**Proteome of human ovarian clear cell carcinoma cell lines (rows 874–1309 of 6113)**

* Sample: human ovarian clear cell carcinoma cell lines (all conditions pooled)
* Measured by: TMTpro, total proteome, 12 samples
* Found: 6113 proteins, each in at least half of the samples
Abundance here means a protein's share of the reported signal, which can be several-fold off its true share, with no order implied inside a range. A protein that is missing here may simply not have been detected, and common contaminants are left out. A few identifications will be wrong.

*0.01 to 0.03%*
* ABCD3
* ACAP2
* ACAT2
* ADK
* ADNP
* ADSL
* ADSS2
* AFDN
* AKAP13
* AKR1A1
* AMPD2
* ANKFY1
* ANP32B
* AP1B1
* AP1G1
* AP1M1
* AP2A2
* APEX1
* ARHGDIA
* ARMCX3
* ARPC5
* ASMTL
* ATP1B1
* ATP5F1C
* ATP6V1B2
* ATP6V1H
* ATXN2
* BICC1
* BICD2
* BIN1
* BMS1
* BOD1L1
* BPNT1
* CALU
* CAPRIN1
* CAPZA2
* CAT
* CBX3
* CBX5
* CCDC47
* CCDC6
* CCDC88A
* CDC42
* CDC5L
* CDC73
* CDK11B
* CDV3
* CHAMP1
* CHCHD3
* CHD1
* CHD3
* CHERP
* CHORDC1
* CKAP2
* CLASP1
* CLASP2
* CLPP
* CLTA
* CNBP
* CNDP2
* CNP
* COPS3
* CORO1B
* CPT1A
* CRNKL1
* CSK
* CSRP1
* CSTF3
* CTSD
* CTTNBP2NL
* CUL4A
* CXADR
* CYCS
* CYRIB
* DBI
* DBN1
* DCTN2
* DDOST
* DDX39B
* DDX50
* DECR1
* DHRS7
* DHX38
* DIAPH1
* DIDO1
* DIS3L2
* DLAT
* DLG1
* DLGAP5
* DLST
* DNAJC11
* DNAJC2
* DNAJC3
* DNTTIP2
* DOCK1
* DOCK10
* DPP3
* DRG1
* DTYMK
* DYNC1I2
* DYNC1LI2
* EBNA1BP2
* EDF1
* EFHD2
* EHD4
* EIF3G
* EIF3H
* EIF3J
* EIF5A
* ELAC2
* ELAVL1
* ELP1
* EMC1
* EPS8L2
* ERAP2
* ERCC6L
* ERLIN2
* ETFA
* ETFB
* EXOC4
* EXOC7
* EXOC8
* FARSA
* FDPS
* FEN1
* FHL2
* FKBP15
* FLOT2
* FMNL1
* FNBP1L
* FNDC3A
* FTSJ3
* FUS
* GAK
* GEMIN4
* GIGYF2
* GLO1
* GLOD4
* GNPAT
* GNPDA1
* GPKOW
* GRHPR
* GRIPAP1
* GRSF1
* GSS
* H1-3
* HDAC1
* HDGFL2
* HEXB
* HGS
* HIP1R
* HMGA2
* HMGCS1
* HMGN1
* HMGN2
* HMGN5
* HMMR
* HNRNPAB
* HNRNPDL
* HNRNPH1
* HNRNPH3
* HSD17B10
* HSDL2
* HSPG2
* HSPH1
* IDH3A
* IGF2BP1
* IGF2BP2
* INF2
* ISYNA1
* ITGB3
* IVNS1ABP
* JPT2
* JUP
* KDM1A
* KIF15
* KIF1B
* KIF2C
* KIFBP
* KRR1
* L1CAM
* LARP7
* LARS2
* LBR
* LIG3
* LIMS1
* LNPEP
* LPP
* LRBA
* LRRC40
* LUC7L3
* LUZP1
* LYAR
* LZIC
* MAGOH
* MAN2A1
* MAN2B1
* MANF
* MAP2K2
* MARCKS
* MAT2B
* MCMBP
* MICAL3
* MID1
* MIPEP
* MLEC
* MMUT
* MOV10
* MRPL58
* MRPS27
* MRTO4
* MTA2
* MTOR
* MTPAP
* MYO1E
* MYO9B
* NAA10
* NAP1L1
* NAPG
* NBAS
* NCAPH
* NCBP1
* NCLN
* NHERF1
* NHSL1
* NIBAN2
* NIFK
* NIT2
* NLRP2
* NME1
* NMT1
* NNMT
* NOC2L
* NOC3L
* NOL11
* NOP14
* NPLOC4
* NRDC
* NSFL1C
* NT5DC1
* NUDT5
* NUP133
* NUP188
* OGT
* OPTN
* OSBP
* PACSIN2
* PAFAH1B1
* PAPSS1
* PAPSS2
* PARP4
* PBRM1
* PCBP1
* PCBP2
* PCCB
* PCK2
* PCNP
* PDAP1
* PDLIM1
* PDLIM5
* PDXK
* PES1
* PGLS
* PHF6
* PHIP
* PHLDB1
* PIN4
* PITPNB
* PLCG1
* PLRG1
* PLXNB2
* PMPCB
* PNP
* POGLUT2
* POLA1
* POLR1B
* PPFIBP1
* PPIP5K2
* PPP1R7
* PPP2R5D
* PRP4K
* PRPF19
* PRPF4
* PSMA1
* PSMA4
* PSMA6
* PSMB2
* PSMC6
* PSPC1
* PTBP1
* PTCD3
* PTK7
* PTPN11
* RAB18
* RAB3GAP1
* RAB3GAP2
* RABGAP1
* RAE1
* RANBP1
* RANBP3
* RBBP6
* RBM10
* RBM12
* RBM26
* RBM34
* RBM39
* RBMX
* RCC1
* RCN1
* RDH10
* RETSAT
* RFC1
* RIGI
* RNMT
* RPAP3
* RPL10
* RPL15
* RPL18A
* RPL29
* RPL31
* RPL35
* RPL35A
* RPN2
* RPS20
* RPS24
* RRP1B
* RRS1
* RTKN
* S100A4
* SAFB2
* SARNP
* SCYL2
* SDAD1
* SEC13
* SEC24D
* SEC62
* SEC63
* SEH1L
* SERPINB1
* SET
* SGPL1
* SGTA
* SH3GL1
* SH3PXD2B
* SKP1
* SLC12A2
* SLC25A13
* SLIRP
* SLMAP
* SLTM
* SMARCA4
* SMARCC2
* SMCHD1
* SMS
* SMU1
* SNRPA1
* SNU13
* SNW1
* SNX2
* SNX5
* SORD
* SQOR
* SRFBP1
* SRI
* SRRM1
* SRSF9
* STAT3
* STAT6
* STAU1
* STOML2
* STXBP3
* SUCLA2
* SUCLG2
* SWAP70
* SYMPK
* TBRG4
* TFAM
* TFIP11
* TGOLN2
* THOP1
* TIMM44
* TKFC
* TM9SF3
* TMED10
* TMEM214
* TMF1
* TMOD3
* TMPO
* TNPO1
* TNS3
* TOMM34
* TPD52L2
* TPM1
* TPM4
* TRIM25
* TRIM33
* TRMT1L
* TSFM
* TSNAX
* TTLL12
* TWF1
* TXNL1
* TYMS
* UBE2O
* UBR5
* UFL1
* UHRF1
* UMPS
* UPF2
* UQCRC1
* URB1
* USP15
* USP48
* UTP14A
* VAPB
* VRK1
* VWA8
* WASHC4
* WASHC5
* WDR11
* WDR43
* WDR44
* WWC2
* XPNPEP1
* XPOT
* XRCC1
* YLPM1
* YME1L1
* YWHAG
* ZC3H18
* ZMYM3
* ZMYND8
* ZNF326
* ZNF622
* ZW10
* ZYX